## Chloroform/methanol-soluble proteins of whole-grain emmer wheat (Triticum dicoccum)

Emmer is an ancestral tetraploid wheat (AABB genomes), in contrast to hexaploid bread wheat. Its whole-grain flour, from a Norwegian field trial, was defatted and extracted with chloroform/methanol. This extraction recovers small seed proteins including the alpha-amylase/trypsin inhibitors (ATIs) linked to wheat sensitivity. The extract was trypsin-digested and analysed by label-free LC-MS/MS against a Triticum protein database.

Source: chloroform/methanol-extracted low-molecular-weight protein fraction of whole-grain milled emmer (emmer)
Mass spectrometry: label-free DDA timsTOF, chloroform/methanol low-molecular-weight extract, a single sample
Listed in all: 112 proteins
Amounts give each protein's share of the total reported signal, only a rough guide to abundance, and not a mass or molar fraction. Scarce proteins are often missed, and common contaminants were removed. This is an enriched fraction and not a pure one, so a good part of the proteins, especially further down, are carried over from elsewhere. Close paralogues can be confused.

1. ATI, Alpha amylase/trypsin inhibitor; 81%
2. EM, Em protein; 7.6%
3. TRITD_5Av1G008460, SMP domain-containing protein; 0.65%
4. TRITD_2Av1G043630, Peroxiredoxin; 0.47%
5. CFC21_069377, Beta-amylase; 0.37%
6. TRITD_1Av1G218340, Uncharacterized protein; 0.35%
7. A0A7D5MB62, Monomeric alpha-amylase inhibitor; 0.35%
8. Q6UJY8, Globulin; 0.33%
9. Q4U1A1, 0.19 dimeric alpha-amylase inhibitor; 0.32%
10. CFC21_051222, Cupin type-1 domain-containing protein; 0.3%
11. CFC21_013433, Uncharacterized protein; 0.29%
12. TRITD_3Av1G169840, Uncharacterized protein; 0.27%
13. PER1, 1-Cys peroxiredoxin PER1; 0.21%
14. A0A8R7P0U6, Uncharacterized protein; 0.21%
15. TRITD_3Av1G094160, Uncharacterized protein; 0.19%
16. TRIUR3_15929, Globulin-1 S allele; 0.18%
17. CFC21_008651, Uncharacterized protein; 0.17%
18. TRITD_4Bv1G105840, Cupin type-1 domain-containing protein; 0.16%
19. EMH2, Em protein H2; 0.15%
20. LOC125550526, Dehydrin; 0.14%
21. TRITD_3Bv1G163260, Phytocyanin domain-containing protein; 0.14%
22. LOC123116966, SMP domain-containing protein; 0.14%
23. TRIUR3_18140, Heat shock cognate 70 kDa protein 4; 0.14%
24. TRITD_5Bv1G214030, Cupin type-1 domain-containing protein; 0.14%
25. TRITD_1Av1G002230, Prolamin; 0.14%
26. WDAI, Dimeric alpha-amylase inhibitor; 0.14%
27. CFC21_061153, Non-specific lipid-transfer protein; 0.13%
28. TRITD_4Av1G200750, RRM domain-containing protein; 0.13%
29. glu, High molecular weight glutenin subunit; 0.12%
30. CFC21_024119, Peroxidase; 0.12%
31. P16159, Alpha-amylase/trypsin inhibitor CM16; 0.11%
32. TRITD_3Bv1G023780, Triosephosphate isomerase, cytosolic; 0.11%
33. TRIUR3_28737, Histone H4; 0.1%
34. TRIUR3_13954, Aldose reductase; 0.1%
35. THI1.3, Purothionin A-1; 0.1%
36. LEA1, Late embryogenesis abundant protein, group 3; 0.1%
37. TRITD_5Av1G240440, Uncharacterized protein; 0.1%
38. TRITD_6Bv1G046850, Uncharacterized protein; 0.1%
39. CFC21_051922, Gamma-interferon-inducible lysosomal thiol reductase; 0.098%
40. PR4A, Wheatwin-1; 0.096%
41. CFC21_020496, Bifunctional inhibitor/plant lipid transfer protein/seed storage helical domain-containing protein; 0.096%
42. ltp7.1c, Non-specific lipid-transfer protein 2P; 0.093%
43. TRITD_5Bv1G007010, SMP domain-containing protein; 0.086%
44. CFC21_102864, RRM domain-containing protein; 0.085%
45. ltp142, Non-specific lipid-transfer protein; 0.083%
46. TRITD_3Av1G090810, Cysteine proteinase inhibitor; 0.08%
47. TRITD_7Av1G173010, Uncharacterized protein; 0.079%
48. CFC21_018109, Endogenous alpha-amylase/subtilisin inhibitor; 0.078%
49. CFC21_072222, Uncharacterized protein; 0.074%
50. CFC21_099510, Uncharacterized protein; 0.07%
51. PR4, Pathogenesis-related protein 4; 0.068%
52. TRITD_4Av1G046380, Histone H2A; 0.068%
53. TRITD_5Av1G005750, phosphopyruvate hydratase; 0.067%
54. TRITD_6Av1G008390, Luminal-binding protein 5; 0.063%
55. AVNLA, Avenin-like a1; 0.062%
56. TRITD_3Bv1G281080, Histone H2A; 0.062%
57. TRIUR3_24372, Nucleoside diphosphate kinase; 0.061%
58. TRITD_4Bv1G004760, Cupin type-1 domain-containing protein; 0.061%
59. trig7, rRNA N-glycosylase; 0.058%
60. TRITD_4Bv1G004800, Cupin type-1 domain-containing protein; 0.057%
61. CFC21_043153, Fructose-bisphosphate aldolase; 0.056%
62. TRIUR3_34420, Basic secretory protease; 0.055%
63. TRITD_3Av1G181440, Oil body-associated protein 2A; 0.055%
64. CFC21_068032, Bifunctional inhibitor/plant lipid transfer protein/seed storage helical domain-containing protein; 0.054%
65. TRIUR3_32736, Heat shock cognate 70 kDa protein; 0.054%
66. ll936, Gamma-gliadin; 0.053%
67. TRITD_1Bv1G135840, Peptidase M24 domain-containing protein; 0.052%
68. TRIUR3_24891, Uncharacterized protein; 0.052%
69. V9HXE8, Non-specific lipid-transfer protein; 0.052%
70. TRITD_6Av1G037140, Histone H2A; 0.052%
71. TRITD_1Av1G150980, NAC-A/B domain-containing protein; 0.052%
72. TRITD_1Bv1G194680, Uncharacterized protein; 0.05%
73. CFC21_052080, Uncharacterized protein; 0.049%
74. Gsp1B, Grain softness protein 1B; 0.049%
75. TRITD_5Av1G203100, SMP domain-containing protein; 0.048%
76. TRITD_1Av1G166280, Uncharacterized protein; 0.048%
77. TRIUR3_20070, protein-serine/threonine phosphatase; 0.046%
78. TRITD_7Av1G245750, Tr-type G domain-containing protein; 0.043%
79. CFC21_058709, SMP domain-containing protein; 0.043%
80. TRIUR3_11297, Endoglucanase; 0.041%
81. CFC21_051088, SMP domain-containing protein; 0.041%
82. TRITD_2Bv1G163170, 14-3-3 protein; 0.041%
83. TRITD_4Av1G067330, Uncharacterized protein; 0.04%
84. CFC21_062683, Cupin type-1 domain-containing protein; 0.039%
85. TRITD_6Bv, Cytosolic glyceraldehyde-3-phosphate dehydrogenase GAPDH; 0.039%
86. PDI, Protein disulfide-isomerase; 0.036%
87. CFC21_008121, Thioredoxin H-type; 0.036%
88. CFC21_050980, Embryonic protein DC-8; 0.034%
89. TRITD_4Bv1G150270, Bifunctional inhibitor/plant lipid transfer protein/seed storage helical domain-containing protein; 0.034%
90. CFC21_008540, Uncharacterized protein; 0.033%
91. CFC21_084962, Cytochrome b5 heme-binding domain-containing protein; 0.032%
92. TRITD_2Av1G213170, Large ribosomal subunit protein uL23 N-terminal domain-containing protein; 0.031%
93. rps20, Ribosomal protein S20; 0.031%
94. xiI, Xylanase inhibitor; 0.029%
95. TRITD_4Bv1G049500, Non-specific lipid-transfer protein; 0.029%
96. TRITD_2Av1G248570, Uncharacterized protein; 0.028%
97. CFC21_018857, Uncharacterized protein; 0.028%
98. TRITD_5Av1G185030, Knottin scorpion toxin-like domain-containing protein; 0.028%
99. TRIUR3_03198, Histone H2A.2.1; 0.028%
100. CFC21_084020, Bifunctional inhibitor/plant lipid transfer protein/seed storage helical domain-containing protein; 0.027%
101. TRITD_5Av1G203760, beta-glucosidase; 0.025%
102. TRITD_7Av1G276310, HMG1/2-like protein; 0.025%
103. TRITD_4Bv1G206310, Beta-amylase; 0.024%
104. A0A8R7PCC7, Bowman-Birk serine protease inhibitors family domain-containing protein; 0.022%
105. LOC123093119, Cupin type-1 domain-containing protein; 0.021%
106. PDF16, Defensin; 0.02%
107. CFC21_060129, Thaumatin-like protein; 0.019%
108. CFC21_049895, Xylanase inhibitor 725ACCN; 0.015%
109. TRITD_1Av1G167600, Bowman-Birk serine protease inhibitors family domain-containing protein; 0.014%
110. CFC21_111859, chitinase; 0.012%
111. CFC21_041586, Uncharacterized protein; 0.01%
112. TRITD_2Av1G026900, Ricin B lectin domain-containing protein; 0.0073%

One broad alpha-amylase/trypsin inhibitor entry dominates, followed at a distance by Em protein, a late-embryogenesis protein typical of mature seed. The database is built mostly from bread and durum wheat sequences, so emmer proteins are matched to close homologs and some variant-specific forms may be missed or merged.